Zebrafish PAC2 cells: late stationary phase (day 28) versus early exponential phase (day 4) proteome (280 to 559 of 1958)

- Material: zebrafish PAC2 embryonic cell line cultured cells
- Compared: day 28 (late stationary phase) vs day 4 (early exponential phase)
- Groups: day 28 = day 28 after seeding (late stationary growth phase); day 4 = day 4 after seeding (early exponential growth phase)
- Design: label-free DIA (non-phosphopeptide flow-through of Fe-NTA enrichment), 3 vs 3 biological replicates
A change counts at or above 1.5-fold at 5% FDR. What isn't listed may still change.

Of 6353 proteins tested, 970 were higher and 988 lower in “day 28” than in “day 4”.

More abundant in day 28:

| symbol | description | factor | replicates agreeing |
| --- | --- | --- | --- |
| dnase2 | Deoxyribonuclease-2-alpha | 3.4-fold | 3/3 |
| aldh9a1a | 4-trimethylaminobutyraldehyde dehydrogenase A | 3.3-fold | 3/3 |
| aldh2.1 | aldehyde dehydrogenase (NAD(+)) | 3.3-fold | 3/3 |
| si:dkey-240h12.4 | Death-associated protein kinase 2 | 3.3-fold | 3/3 |
| tfe3a | Tfe3a protein | 3.3-fold | 3/3 |
| stat1b | Signal transducer and activator of transcription | 3.3-fold | 3/3 |
| tnfaip8l3 | Tumor necrosis factor alpha-induced protein 8-like protein 3 | 3.3-fold | 3/3 |
| A0A8M9QL68 |  | 3.3-fold | 3/3 |
| si:dkey-224e22.2 | Beta-galactosidase | 3.2-fold | 3/3 |
| prrx1b | Paired mesoderm homeobox protein 1b isoform X1 | 3.2-fold | 3/3 |
| si:ch211-140m22.7 | ATP synthase peripheral stalk subunit F6, mitochondrial | 3.2-fold | 3/3 |
| lyplal1 | palmitoyl-protein hydrolase | 3.2-fold | 3/3 |
| tpd52l2b | Tpd52 like 2b isoform X10 | 3.2-fold | 3/3 |
| golm2 | Protein GOLM2 | 3.2-fold | 2/2 |
| impdh1b | Inosine-5'-monophosphate dehydrogenase | 3.2-fold | 3/3 |
| A0A8M9PW23 |  | 3.2-fold | 3/3 |
| sccpdhb | Saccharopine dehydrogenase-like oxidoreductase | 3.2-fold | 3/3 |
| oplah | 5-oxoprolinase | 3.2-fold | 3/3 |
| nucks1a | Nuclear casein kinase and cyclin-dependent kinase substrate 1 | 3.2-fold | 3/3 |
| ctsba | Cathepsin B | 3.2-fold | 3/3 |
| s100a10b | Protein S100 | 3.2-fold | 3/3 |
| zgc:171601 | Uncharacterized protein zgc:171601 isoform X1 | 3.2-fold | 3/3 |
| puraa | Pur-alpha | 3.2-fold | 3/3 |
| sacs2 | Sacsin | 3.2-fold | 3/3 |
| sesn1 | Sestrin-1 isoform X1 | 3.2-fold | 3/3 |
| nectin1b | Nectin 1b | 3.1-fold | 3/3 |
| gstt1a | glutathione transferase | 3.1-fold | 3/3 |
| si:ch211-31o18.2 | Novel protein | 3.1-fold | 3/3 |
| aox6 | Aldehyde oxidase 6 | 3.1-fold | 3/3 |
| anxa3b | Annexin | 3.1-fold | 3/3 |
| A0A8M9PN24 |  | 3.1-fold | 3/3 |
| soul4 | SOUL4 | 3.1-fold | 3/3 |
| stat1a | Signal transducer and activator of transcription | 3.1-fold | 3/3 |
| dpp7 | Dipeptidyl peptidase 2 | 3.1-fold | 3/3 |
| eef2k | Eukaryotic elongation factor 2 kinase | 3.1-fold | 3/3 |
| lima1b | Uncharacterized protein lima1b isoform X1 | 3.1-fold | 3/3 |
| ifi44a1 | Interferon-induced protein 44-like | 3.1-fold | 3/3 |
| gsto2 | Glutathione S-transferase omega | 3.1-fold | 3/3 |
| ttc38 | Tetratricopeptide repeat protein 38 | 3.1-fold | 3/3 |
| purab | Purine-rich element-binding protein Ab | 3.1-fold | 3/3 |
| LOC100002591 | GTPase IMAP family member 9 | 3.1-fold | 3/3 |
| rnf114 | E3 ubiquitin-protein ligase RNF114 | 3.1-fold | 3/3 |
| ppt1 | Palmitoyl-protein thioesterase 1 | 3.1-fold | 3/3 |
| smdt1b | Essential MCU regulator, mitochondrial | 3.1-fold | 3/3 |
| ptgr2 | Prostaglandin reductase 2 | 3.1-fold | 3/3 |
| ror1 | Inactive tyrosine-protein kinase transmembrane receptor ROR1 | 3-fold | 3/3 |
| crtap | Cartilage associated protein | 3-fold | 3/3 |
| slmapb | Sarcolemma associated protein | 3-fold | 3/3 |
| erlin1 | Erlin-1 | 3-fold | 3/3 |
| egfra | Receptor protein-tyrosine kinase | 3-fold | 3/3 |
| ctsc | Dipeptidyl peptidase 1 | 3-fold | 3/3 |
| nt5dc2 | 5'-nucleotidase domain-containing 2 | 3-fold | 3/3 |
| oxsm | 3-oxoacyl-[acyl-carrier-protein] synthase | 3-fold | 3/3 |
| yipf1 | Protein YIPF | 3-fold | 3/3 |
| wu:fc17e06 | Transmembrane protein 263-B-like | 3-fold | 3/3 |
| ugt5c2 | UDP glucuronosyltransferase 5 family, polypeptide C2 | 3-fold | 3/3 |
| nras | GTPase NRas | 3-fold | 3/3 |
| ak4 | Adenylate kinase 4, mitochondrial | 3-fold | 3/3 |
| ckma | creatine kinase | 3-fold | 3/3 |
| A0A8M9PU63 |  | 2.9-fold | 3/3 |
| tbc1d5 | TBC1 domain family member 5 | 2.9-fold | 3/3 |
| si:ch211-126j24.1 | Si:ch211-126j24.1 | 2.9-fold | 3/3 |
| cars2 | Probable cysteine--tRNA ligase, mitochondrial | 2.9-fold | 3/3 |
| sh3bgrl | SH3 domain-binding glutamic acid-rich-like protein | 2.9-fold | 3/3 |
| gstm.1 | glutathione transferase | 2.9-fold | 3/3 |
| hs2st1b | Heparan sulfate 2-O-sulfotransferase 1 | 2.9-fold | 3/3 |
| pomk | Protein O-mannose kinase | 2.9-fold | 3/3 |
| sncga | Gamma1b-synuclein | 2.9-fold | 3/3 |
| sos1 | Son of sevenless homolog 1 | 2.9-fold | 3/3 |
| ldlrap1a | Low density lipoprotein receptor adapter protein 1a isoform X1 | 2.9-fold | 3/3 |
| fhl2a | Four and a half LIM domains 2a | 2.9-fold | 3/3 |
| si:ch211-213a13.1 | Carcinoembryonic antigen-related cell adhesion molecule 1 | 2.9-fold | 3/3 |
| rgn | Regucalcin | 2.9-fold | 3/3 |
| fkbp7 | peptidylprolyl isomerase | 2.9-fold | 3/3 |
| vat1 | Synaptic vesicle membrane protein VAT-1 homolog | 2.9-fold | 3/3 |
| A0A8M3AP85 |  | 2.9-fold | 3/3 |
| ccl44 | Chemokine (C-C motif) ligand 44 | 2.9-fold | 3/3 |
| A0A8M3AQ00 |  | 2.8-fold | 3/3 |
| ewsr1a | EWS RNA-binding protein 1a | 2.8-fold | 3/3 |
| sirt3 | NAD-dependent protein deacetylase sirtuin-3, mitochondrial isoform X1 | 2.8-fold | 3/3 |
| ctsa | Carboxypeptidase | 2.8-fold | 3/3 |
| asah1b | Acid ceramidase | 2.8-fold | 3/3 |
| LOC563710 | Leucine-rich repeat transmembrane neuronal protein 4 | 2.8-fold | 3/3 |
| ifit16 | Interferon-induced protein with tetratricopeptide repeats 16 | 2.8-fold | 3/3 |
| tox | Thymocyte selection-associated high mobility group box | 2.8-fold | 3/3 |
| rad21b | RAD21 cohesin complex component b | 2.8-fold | 3/3 |
| add3a | Adducin 3 (gamma) a | 2.8-fold | 3/3 |
| zgc:110158 | Uncharacterized protein LOC553590 isoform 1 | 2.8-fold | 3/3 |
| vasnb | LOC100004428 protein | 2.8-fold | 3/3 |
| ppic | Peptidyl-prolyl cis-trans isomerase | 2.8-fold | 3/3 |
| kank1b | KN motif and ankyrin repeat domain-containing protein 1b isoform X1 | 2.8-fold | 3/3 |
| nfia | Nuclear factor 1 | 2.8-fold | 3/3 |
| gpc5c | Glypican-5 isoform X1 | 2.8-fold | 3/3 |
| ssuh2.2 | Ssu-2 homolog, tandem duplicate 2 | 2.8-fold | 3/3 |
| thbs1b | Thrombospondin-1 | 2.7-fold | 3/3 |
| znf609b | Novel protein similar to human KIAA1281 and KIAA0295 proteins | 2.7-fold | 3/3 |
| ckap4 | Cytoskeleton-associated protein 4 | 2.7-fold | 3/3 |
| plbd2 | Phospholipase B-like | 2.7-fold | 3/3 |
| aldh5a1 | Succinate-semialdehyde dehydrogenase | 2.7-fold | 3/3 |
| si:dkey-28b4.8 | Calcium-transporting ATPase | 2.7-fold | 3/3 |
| edil3a | EGF-like repeat and discoidin I-like domain-containing protein 3 isoform X1 | 2.7-fold | 3/3 |
| h6pd | GDH/6PGL endoplasmic bifunctional protein | 2.7-fold | 3/3 |
| hspa12b | HSPA12B | 2.7-fold | 3/3 |
| kyat1 | Kynurenine aminotransferase 1 | 2.7-fold | 3/3 |
| lipf | Lipase | 2.7-fold | 3/3 |
| tbxas1 | Thromboxane-A synthase | 2.7-fold | 3/3 |
| alg6 | Alpha-1,3-glucosyltransferase | 2.7-fold | 3/3 |
| LOC100333521 | Cathepsin Z | 2.7-fold | 3/3 |
| ncam1a | NCAM | 2.7-fold | 3/3 |
| krt18 | Keratin, type I cytoskeletal 18 | 2.7-fold | 3/3 |
| si:dkey-98f17.5 | Si:dkey-98f17.5 | 2.7-fold | 3/3 |
| slc16a2 | Monocarboxylate transporter 8 | 2.7-fold | 3/3 |
| derl2 | Derlin | 2.7-fold | 3/3 |
| si:dkey-238c7.16 | Novel protein | 2.7-fold | 3/3 |
| ecm1b | Extracellular matrix protein 1b | 2.7-fold | 3/3 |
| isg15 | ISG15 ubiquitin-like modifier | 2.7-fold | 3/3 |
| A0A8M9QF30 |  | 2.7-fold | 3/3 |
| pygb | Alpha-1,4 glucan phosphorylase | 2.7-fold | 3/3 |
| acss3 | Acyl-CoA synthetase short-chain family member 3, mitochondrial | 2.7-fold | 3/3 |
| si:ch211-225b11.1 | Transporter | 2.7-fold | 3/3 |
| si:ch211-122f10.4 | Carboxypeptidase | 2.6-fold | 3/3 |
| LOC103908669 | Uncharacterized protein isoform X1 | 2.6-fold | 3/3 |
| arsh | Arylsulfatase D isoform X1 | 2.6-fold | 3/3 |
| agla | Glycogen debranching enzyme | 2.6-fold | 3/3 |
| glyctk | Glycerate kinase | 2.6-fold | 3/3 |
| tmem175 | Endosomal/lysosomal proton channel TMEM175 | 2.6-fold | 3/3 |
| serpina10a | Serpin peptidase inhibitor, clade A (Alpha-1 antiproteinase, antitrypsin), member 10a precursor | 2.6-fold | 3/3 |
| nucb2a | Nucleobindin 2a | 2.6-fold | 3/3 |
| gstk1 | Glutathione S-transferase kappa | 2.6-fold | 3/3 |
| pcmtl | Protein-L-isoaspartate O-methyltransferase | 2.6-fold | 3/3 |
| rigi | RNA helicase | 2.6-fold | 3/3 |
| dse | Dermatan sulfate epimerase | 2.6-fold | 3/3 |
| pde4d | Phosphodiesterase | 2.6-fold | 3/3 |
| ass1 | Argininosuccinate synthase | 2.6-fold | 3/3 |
| golim4a | Golgi integral membrane protein 4a | 2.6-fold | 3/3 |
| lrp1ab | Low-density lipoprotein receptor-related protein 1 isoform X1 | 2.6-fold | 3/3 |
| cd68 | Macrosialin | 2.6-fold | 3/3 |
| s100v2 | S100 calcium binding protein V2 | 2.5-fold | 3/3 |
| A0A8M1PZU4 |  | 2.5-fold | 3/3 |
| ugt5b2 | UDP glucuronosyltransferase 5 family, polypeptide B2 | 2.5-fold | 3/3 |

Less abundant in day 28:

| id | name | factor | replicates agreeing |
| --- | --- | --- | --- |
| rnaseh2a | Ribonuclease | 3.9-fold | 3/3 |
| rpa2 | Replication factor A protein 2 | 3.9-fold | 3/3 |
| ENSBTAP00000009564 |  | 3.9-fold | 3/3 |
| A0A8M3AWF9 |  | 3.9-fold | 3/3 |
| dhdds | Alkyl transferase | 3.9-fold | 3/3 |
| idi1 | isopentenyl-diphosphate Delta-isomerase | 3.9-fold | 3/3 |
| slc29a2 | Equilibrative nucleoside transporter 2 | 3.8-fold | 2/2 |
| ENSBTAP00000000673 |  | 3.8-fold | 3/3 |
| A0A8M6Z206 |  | 3.8-fold | 3/3 |
| shmt1 | Serine hydroxymethyltransferase | 3.8-fold | 3/3 |
| nsd2 | Histone-lysine N-methyltransferase NSD2 | 3.8-fold | 3/3 |
| M9MMA4 |  | 3.8-fold | 3/3 |
| ccn5 | WNT1 inducible signaling pathway protein 2 | 3.8-fold | 3/3 |
| dnajc8 | DnaJ homolog subfamily C member 8 | 3.8-fold | 3/3 |
| prxl2b | Prostamide/prostaglandin F synthase | 3.7-fold | 3/3 |
| hpf1 | Histone PARylation factor 1 | 3.7-fold | 3/3 |
| dnajc9 | DnaJ homolog subfamily C member 9 | 3.7-fold | 3/3 |
| rpa1 | Replication protein A 70 kDa DNA-binding subunit | 3.7-fold | 3/3 |
| ntmt1 | N-terminal Xaa-Pro-Lys N-methyltransferase 1 | 3.6-fold | 3/3 |
| arg2 | Arginase | 3.6-fold | 2/2 |
| samhd1 | Deoxynucleoside triphosphate triphosphohydrolase SAMHD1 | 3.6-fold | 3/3 |
| rfc5 | Activator 1 subunit 5 | 3.6-fold | 3/3 |
| rfc2 | Replication factor C subunit 2 | 3.6-fold | 3/3 |
| kif22 | Kinesin-like protein KIF22 | 3.6-fold | 3/3 |
| ankrd52 | Serine/threonine-protein phosphatase 6 regulatory ankyrin repeat subunit C | 3.6-fold | 2/2 |
| npm1a | Nucleophosmin | 3.6-fold | 3/3 |
| kif20ba | Kinesin-like protein KIF20B isoform X1 | 3.6-fold | 3/3 |
| hsd17b7 | 3-keto-steroid reductase/17-beta-hydroxysteroid dehydrogenase 7 | 3.5-fold | 3/3 |
| ENSBTAP00000055657 |  | 3.5-fold | 3/3 |
| cluh | Clustered mitochondria protein homolog | 3.5-fold | 3/3 |
| sptlc2a | serine C-palmitoyltransferase | 3.5-fold | 3/3 |
| pold1 | DNA polymerase | 3.5-fold | 3/3 |
| lss | Terpene cyclase/mutase family member | 3.5-fold | 3/3 |
| plat | Plasminogen activator | 3.4-fold | 3/3 |
| kctd9a | BTB/POZ domain-containing protein KCTD9 | 3.4-fold | 2/2 |
| spc24 | Kinetochore protein Spc24 | 3.4-fold | 3/3 |
| serpine2 | Glia-derived nexin precursor | 3.3-fold | 3/3 |
| ddx21 | RNA helicase | 3.3-fold | 3/3 |
| mtr | Methionine synthase | 3.3-fold | 3/3 |
| acot7 | palmitoyl-CoA hydrolase | 3.3-fold | 3/3 |
| prim1 | DNA primase | 3.3-fold | 3/3 |
| pes | Pescadillo | 3.3-fold | 3/3 |
| mvd | Diphosphomevalonate decarboxylase | 3.3-fold | 3/3 |
| ssrp1a | FACT complex subunit SSRP1 | 3.3-fold | 3/3 |
| hk2 | Hexokinase-2 | 3.3-fold | 3/3 |
| prmt7 | Protein arginine N-methyltransferase 7 | 3.3-fold | 3/3 |
| adcy2b | Adenylate cyclase type 2 | 3.3-fold | 3/3 |
| topbp1 | DNA topoisomerase 2-binding protein 1 | 3.2-fold | 3/3 |
| zgc:110782 | Uncharacterized protein LOC541358 | 3.2-fold | 3/3 |
| cenpi | Centromere protein I | 3.2-fold | 3/3 |
| adkb | Adenosine kinase | 3.2-fold | 3/3 |
| zfp36l1b | mRNA decay activator protein ZFP36 | 3.2-fold | 2/2 |
| ammecr1 | AMME syndrome candidate gene 1 protein | 3.2-fold | 3/3 |
| ppp4r3b | Serine/threonine-protein phosphatase 4 regulatory subunit 3 | 3.2-fold | 3/3 |
| ENSBTAP00000021497 |  | 3.2-fold | 3/3 |
| rfc4 | Replication factor C subunit 4 | 3.2-fold | 3/3 |
| coa7 | Cytochrome c oxidase assembly factor 7 | 3.2-fold | 3/3 |
| kpnb3 | Importin-5 | 3.2-fold | 3/3 |
| gk5 | Glycerol kinase 5 | 3.2-fold | 2/2 |
| pdlim5b | PDZ and LIM domain protein 5b isoform 2 | 3.2-fold | 3/3 |
| ddx49 | Probable ATP-dependent RNA helicase DDX49 | 3.2-fold | 3/3 |
| ENSBTAP00000018574 |  | 3.2-fold | 3/3 |
| pold2 | DNA polymerase delta subunit 2 | 3.2-fold | 3/3 |
| chek2 | Serine/threonine-protein kinase Chk2 isoform X1 | 3.2-fold | 3/3 |
| kiaa0895l | Microtubule-associated tyrosine carboxypeptidase isoform X1 | 3.2-fold | 2/2 |
| A0A8M3AVC6 |  | 3.1-fold | 3/3 |
| mvk | Mevalonate kinase | 3.1-fold | 3/3 |
| thumpd1 | THUMP domain-containing protein 1 | 3.1-fold | 3/3 |
| A0A8M9PIJ0 |  | 3.1-fold | 3/3 |
| slx9 | Family with sequence similarity 207 member A | 3.1-fold | 3/3 |
| A0A8M9PZB2 |  | 3.1-fold | 3/3 |
| chtf18 | Chromosome transmission fidelity protein 18 homolog | 3.1-fold | 3/3 |
| A0A8M1PRT4 |  | 3.1-fold | 3/3 |
| lsp1b | Lymphocyte specific protein 1 b isoform 1 | 3.1-fold | 3/3 |
| mdp1 | Magnesium-dependent phosphatase 1 | 3.1-fold | 3/3 |
| A0A8M9QJJ8 |  | 3-fold | 3/3 |
| iqgap3 | IQGAP3 protein | 3-fold | 3/3 |
| aldoab | Fructose-bisphosphate aldolase | 3-fold | 3/3 |
| helb | DNA helicase B | 3-fold | 2/2 |
| bub1ba | Mitotic checkpoint serine/threonine-protein kinase BUB1 beta isoform X2 | 3-fold | 3/3 |
| A0A8M3BAJ1 |  | 3-fold | 3/3 |
| fasn | Fatty acid synthase | 3-fold | 3/3 |
| prmt6 | Protein arginine N-methyltransferase 6 | 3-fold | 3/3 |
| ENSBTAP00000050256 |  | 3-fold | 3/3 |
| yrdc | Threonylcarbamoyl-AMP synthase | 3-fold | 3/3 |
| lrwd1 | Leucine-rich repeat and WD repeat-containing protein 1 | 3-fold | 3/3 |
| asb3 | Ankyrin repeat and SOCS box protein 3 | 3-fold | 3/3 |
| ubr7 | Putative E3 ubiquitin-protein ligase UBR7 | 3-fold | 3/3 |
| hmbsa | Porphobilinogen deaminase | 2.9-fold | 3/3 |
| osbpl3b | Oxysterol-binding protein | 2.9-fold | 3/3 |
| dnaja3b | DnaJ homolog subfamily A member 3, mitochondrial | 2.9-fold | 2/2 |
| dhx30 | ATP-dependent RNA helicase DHX30 | 2.9-fold | 3/3 |
| gemin5 | Gem-associated protein 5 isoform X2 | 2.9-fold | 3/3 |
| ppid | Peptidyl-prolyl cis-trans isomerase D | 2.9-fold | 3/3 |
| vamp4 | Vesicle-associated membrane protein 4 | 2.9-fold | 3/3 |
| itpk1b | Inositol-tetrakisphosphate 1-kinase | 2.9-fold | 3/3 |
| AK6 | Adenylate kinase isoenzyme 6 | 2.9-fold | 3/3 |
| rbl1 | Retinoblastoma-like protein 1 | 2.9-fold | 3/3 |
| slit3 | Slit homolog 3 (Drosophila) | 2.9-fold | 3/3 |
| psme3 | Proteasome activator complex subunit 3 | 2.9-fold | 3/3 |
| tma7 | Translation machinery-associated protein 7 | 2.8-fold | 3/3 |
| mtmr4 | phosphatidylinositol-3,5-bisphosphate 3-phosphatase | 2.8-fold | 3/3 |
| hat1 | Histone acetyltransferase type B catalytic subunit | 2.8-fold | 3/3 |
| dhx37 | Activating signal cointegrator 1 complex subunit 3 | 2.8-fold | 3/3 |
| igfbp3 | Insulin-like growth factor-binding protein 3 | 2.8-fold | 3/3 |
| rrn3 | RNA polymerase I-specific transcription initiation factor RRN3 | 2.8-fold | 3/3 |
| slc6a16b | Transporter | 2.8-fold | 3/3 |
| baz1b | Tyrosine-protein kinase BAZ1B | 2.8-fold | 3/3 |
| usp16 | Ubiquitin carboxyl-terminal hydrolase 16 | 2.8-fold | 3/3 |
| fen1 | Flap endonuclease 1 | 2.8-fold | 3/3 |
| plk1 | Serine/threonine-protein kinase PLK | 2.8-fold | 3/3 |
| kntc1 | Kinetochore-associated protein 1 isoform X2 | 2.8-fold | 3/3 |
| zpr1 | Zinc finger protein ZPR1 | 2.8-fold | 3/3 |
| dimt1l | rRNA adenine N(6)-methyltransferase | 2.8-fold | 3/3 |
| dohh | Deoxyhypusine hydroxylase | 2.8-fold | 2/2 |
| pus10 | tRNA pseudouridine synthase Pus10 | 2.8-fold | 3/3 |
| dhcr24 | Delta(24)-sterol reductase | 2.8-fold | 3/3 |
| trip13 | Pachytene checkpoint protein 2 homolog | 2.7-fold | 3/3 |
| nfatc1 | Nuclear factor of activated T-cells calcineurin-dependent 1 | 2.7-fold | 3/3 |
| cavin2a | Caveolae-associated protein 2a | 2.7-fold | 3/3 |
| dhfr | dihydrofolate reductase | 2.7-fold | 3/3 |
| cds1 | Phosphatidate cytidylyltransferase | 2.7-fold | 3/3 |
| fj81b03 | Uncharacterized protein LOC445149 | 2.7-fold | 3/3 |
| rfc3 | Replication factor C subunit 3 | 2.7-fold | 3/3 |
| nsun5 | 28S rRNA (Cytosine-C(5))-methyltransferase isoform X2 | 2.7-fold | 3/3 |
| kif23 | Kinesin-like protein | 2.7-fold | 3/3 |
| polr3d | DNA-directed RNA polymerase III subunit RPC4 | 2.7-fold | 2/2 |
| rif1 | Telomere-associated protein RIF1 isoform X2 | 2.7-fold | 3/3 |
| ero1a | ERO1-like protein alpha | 2.7-fold | 3/3 |
| aar2 | Protein AAR2 homolog | 2.7-fold | 3/3 |
| orc2 | Origin recognition complex subunit 2 | 2.7-fold | 3/3 |
| tfb2m | rRNA adenine N(6)-methyltransferase | 2.7-fold | 3/3 |
| elovl2 | Elongation of very long chain fatty acids protein 2 | 2.7-fold | 3/3 |
| dhcr7 | 7-dehydrocholesterol reductase | 2.7-fold | 3/3 |
| A0A8M6Z298 |  | 2.7-fold | 3/3 |
| cdan1 | Codanin-1 | 2.7-fold | 3/3 |
| A0A8M9PCW9 |  | 2.7-fold | 3/3 |
| qtrt1 | Queuine tRNA-ribosyltransferase catalytic subunit 1 | 2.7-fold | 3/3 |
| serpine1 | Plasminogen activator inhibitor 1 | 2.6-fold | 3/3 |
| surf2 | Surfeit locus protein 2 | 2.6-fold | 3/3 |